Title: Mus musculus Nme4 – Nucleoside diphosphate kinase, mitochondrial

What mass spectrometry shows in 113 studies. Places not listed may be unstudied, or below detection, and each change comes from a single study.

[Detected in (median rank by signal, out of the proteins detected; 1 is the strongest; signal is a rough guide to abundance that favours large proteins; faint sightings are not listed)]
• peritoneal mast cells — no. 1500 of 4700 (1 study)
• pancreatic epithelial cells — no. 1600 of 5400 (1 study)
• J774A.1 cells — no. 1800 of 5900 (1 study)
• reprogrammed hepatocytes — no. 1500 of 3800 (1 study)
• blood progenitor cells — no. 2300 of 8300 (1 study)
• lung adenocarcinoma cells — no. 1900 of 5500 (1 study)
• primary myoblasts — no. 1900 of 5000 (2 studies, 1700 to 2100)
• bone marrow inflammatory monocytes — no. 2400 of 6700 (1 study)
• sperm — no. 1900 of 3800 (2 studies, 1500 to 2200)
• Pfa1 cells — no. 1900 of 4100 (1 study)
• splenic red pulp macrophages — no. 2500 of 6400 (1 study)
• preosteoclasts — no. 2400 of 5600 (1 study)
• Y1 cells — no. 1900 of 3400 (1 study)
• calvarial osteoblasts — no. 2300 of 4800 (1 study)
• fetal liver HSPCs — no. 2100 of 3800 (1 study)
• bone marrow-derived macrophages — no. 2600 of 5600 (4 studies, 470 to 4100)
• peritoneal macrophages — no. 2900 of 6800 (1 study)
• pancreatic cancer organoids — no. 2600 of 5100 (1 study)
• head — no. 2700 of 5800 (1 study)
• embryo — no. 2700 of 5700 (1 study)
• hematopoietic progenitor cells — no. 3000 of 6600 (1 study)
• E0771 cells — no. 2900 of 6000 (1 study)
• BV-2 cells — no. 3000 of 6200 (3 studies, 1600 to 3900)
• immortalized bone marrow-derived macrophages — no. 2700 of 4900 (3 studies, 2600 to 3300)
• spinal cord stem cell cultures — no. 3400 of 7700 (1 study)
• Th2 cells — no. 3300 of 7100 (1 study)
• small cell lung cancer cells — no. 2900 of 5700 (1 study)
• cancer-associated fibroblasts — no. 2900 of 5500 (1 study)
• retinal progenitor cells — no. 2800 of 4700 (1 study)
• posterior presomitic mesoderm — no. 3500 of 7400 (1 study)
• anterior presomitic mesoderm — no. 3500 of 7500 (1 study)
• spermatocytes — no. 3500 of 7000 (1 study)
• mIMCD3 cells — no. 3100 of 5400 (1 study)
• C2C12 myotubes — no. 3100 of 5300 (2 studies, 1800 to 4500)
• LM3 cells — no. 3300 of 5800 (1 study)
• Hepa 1-6 cells — no. 3800 of 7800 (1 study)
• somites — no. 3800 of 7500 (1 study)
• CD4+ T cells — no. 3800 of 7400 (3 studies, 3000 to 4300)
• Hoxb8 progenitor cells — no. 3100 of 4800 (1 study)
• embryonic stem cells — no. 3400 of 5600 (15 studies, middle half 2600 to 3700)
• MIN6 cells — no. 4100 of 8300 (1 study)
• spermatogonia — no. 3900 of 7300 (1 study)
• gastruloids — no. 3200 of 5000 (1 study)
• preCFU-E bone marrow progenitors — no. 3100 of 4400 (1 study)
• hepatoma cells — no. 4300 of 8600 (1 study)
• immortalized macrophages — no. 3300 of 4900 (1 study)
• embryonic fibroblasts — no. 3800 of 6700 (6 studies, 1700 to 6100)
• kidney tubules — no. 3500 of 5600 (1 study)
• Neuro-2a cells — no. 4100 of 7200 (2 studies, 3800 to 4400)
• muscle stem cells — no. 4000 of 6900 (1 study)
• pluripotent stem cells — no. 4100 of 7000 (1 study)
• bone marrow — no. 4300 of 7600 (2 studies, 3400 to 5200)
• ovary — no. 4400 of 7900 (1 study)
• thymus — no. 4500 of 8000 (1 study)
• fibroblasts — no. 4500 of 7900 (1 study)
• spleen — no. 4400 of 7500 (3 studies, 3800 to 5500)
• LLC cells — no. 3800 of 5500 (1 study)
• IMG microglial cells — no. 4500 of 7700 (2 studies, 4300 to 4800)
• femur — no. 4100 of 6200 (1 study)
• CD8+ T cells — no. 4400 of 7100 (5 studies, 3400 to 5200)
• cardiac outflow tract — no. 4200 of 6200 (1 study)
• T cells — no. 4300 of 6100 (1 study)
• neuroblastoma tumor — no. 5000 of 8200 (2 studies, 4000 to 5900)
• forearm bone — no. 4500 of 6400 (1 study)
• lymph node T cells — no. 4800 of 7000 (1 study)
• spinal cord macrophages — no. 5200 of 8400 (1 study)
• testis — no. 5300 of 8600 (1 study)
• round spermatids — no. 4900 of 7000 (1 study)

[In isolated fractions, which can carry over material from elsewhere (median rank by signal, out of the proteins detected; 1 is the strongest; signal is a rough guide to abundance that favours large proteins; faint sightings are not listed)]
• bone marrow, membranes — no. 1300 of 8500 (1 study)
• hepatic stellate cells, membranes — no. 1100 of 3900 (1 study)

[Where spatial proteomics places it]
• mitochondrion — cortical neurons, primary neurons

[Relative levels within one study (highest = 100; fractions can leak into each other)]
• blastocyst 100, morula 17
• fractions of 4T1 cells: motile vesicles 100, blebbisomes 38, 2800 g pellet 13, large extracellular vesicles 7

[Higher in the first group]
• mouse CD8 T cells activated and expanded in culture for 8 days | SGC-0946 vs DMSO | 1.9x (n=4)
• L3-5 dorsal root ganglia of 12-week-old male mice | spared nerve injury vs sham, 7 days after surgery | 1.5x (n=6)
• mouse embryonic fibroblasts and early iPSC colonies during reprogramming with Yamanaka factors | CYLD-deficient vs wild-type, day 3 of reprogramming | 3x (n=3)
• mouse embryonic fibroblasts and early iPSC colonies during reprogramming with Yamanaka factors | CYLD-deficient vs wild-type, day 4 of reprogramming | 3.1x (n=3)
• mouse E14Tg2a embryonic stem cells | CHIR99021 only (PD0325901 withdrawn) for 1 day vs 2iL | 1.6x (n=3)
• mouse E14Tg2a embryonic stem cells | PD0325901 only (CHIR99021 withdrawn) for 3 days vs 2iL | 1.7x (n=3)
• liver of mice | liver-specific Lonp1 knockout vs wild type | 6x (n=3)
• quiescent primary lung fibroblasts from mice, grown to confluence in culture | 32 °C vs 37 °C, both in 350 mOsm/l medium | 1.3x (n=2)
• allograft tumors of mouse melanoma cells grown in C57BL/6 mice | Ndufs4 knockout vs non-targeting control | 1.6x (n=4)
• sorted male germ cells from mouse testis | early diplotene vs late pachytene spermatocytes | 1.7x (n=3)
• in vitro polarised CD4+ T cells from spleen and lymph nodes of mice | pathogenic Th2 (TSLP + anti-GITR) vs classical Th2 polarisation, in HDAC1 knockout cells | 1.4x (n=4)

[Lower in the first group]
• membrane fraction of bone marrow cells from INR leukemic mice co-cultured with bone marrow endothelial cells | Compound 27 Elovl1 inhibitor (7 days) vs vehicle | 2.3x (n=3)
• primary CD4+ T cells from mice transduced with a Foxk1 vector vs primary CD4+ T cells from mice transduced with an empty vector | FOXK1 overexpression vs empty vector, both activated with CD3/CD28 for 24 h | 1.7x (n=4)
• primary CD4+ T cells from mice transduced with a Foxk1 vector vs primary CD4+ T cells from mice transduced with an empty vector | FOXK1 overexpression vs empty vector, both activated with CD3/CD28 for 48 h | 1.6x (n=4)
• in vitro activated cytotoxic T lymphocytes from mouse, maintained in IL-2 | Usp30 knockout vs wild type, IL-2 maintained | 5x (n=4)
• in vitro activated cytotoxic T lymphocytes from mouse, maintained in IL-2 | Usp30 knockout vs wild type, both restimulated with anti-CD3 for 4.5 h | 4.5x (n=4)
• in vitro activated cytotoxic T lymphocytes from mouse, maintained in IL-2 | Usp30 knockout vs wild type, both restimulated with anti-CD3 for 4.5 h plus cycloheximide | 4.6x (n=4)
• mouse embryonic stem cell-derived gastruloids | 48 h vs 0 h | 1.7x (n=3)
• mouse embryonic stem cell-derived gastruloids | 72 h vs 0 h | 1.7x (n=3)
• Hoxb8-immortalized myeloid progenitors from C57BL/6 mice differentiated into macrophages in culture | CCDC134 knockout vs control sgRen | 1.6x (n=4)
• immortalized bone-marrow-derived macrophages from mice | Pam3CSK4 (100 ng/mL, 6 h) vs untreated | 3.2x (n=3)
• immortalized bone-marrow-derived macrophages from mice | Pam3CSK4 priming then transfected Kdo2-lipid A vs untreated | 4.4x (n=3)
• immortalized bone-marrow-derived macrophages from mice | Pam3CSK4 priming then transfected lipid IVa vs untreated | 5.3x (n=3)
• immortalized mouse macrophages (wild type) | LPS (24 h) vs untreated | 2.1x (n=3)
• immortalized mouse macrophages with CRISPR MARCKS knockout | LPS (24 h) vs untreated, in MARCKS knockout cells | 2.2x (n=3)
• mini-gut organoids grown from mouse Lgr5+ intestinal stem cells in Matrigel | differentiated enterocyte-like state (Wnt inhibition with IWP-2) vs crypt-like state (Wnt stimulation with CHIR99021) | 1.5x (n=3)
• kidney of C57BL/6J mice | 4 weeks vs 1 week of age | 3.2x (n=10)
• pancreatic islets of female mice | beta-cell Vps41 knockout vs floxed control | 3x (n=3)
• spleen of C57BL/6J mice | 4 weeks vs 1 week of age | 3.1x (n=10)
• in vitro polarised CD4+ T cells from spleen and lymph nodes of mice | HDAC1 knockout vs wild type, under classical Th2 polarisation | 1.6x (n=4)

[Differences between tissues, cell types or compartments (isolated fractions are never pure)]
• extracellular vesicles from mouse 4T1 breast cancer cells | MoVes vs small EVs | quantified only in MoVes (n=3)
• extracellular vesicles from mouse 4T1 breast cancer cells | MoVes vs large EVs | 13x higher (n=3)
• Mus musculus | sorted mast cells vs total peritoneal exudate cells | 9.4x higher (n=6)
• Mus musculus | pDC vs cDC1 | 2.3x higher (n=4)
• Mus musculus | pDC vs cDC2 | 1.7x higher (n=4)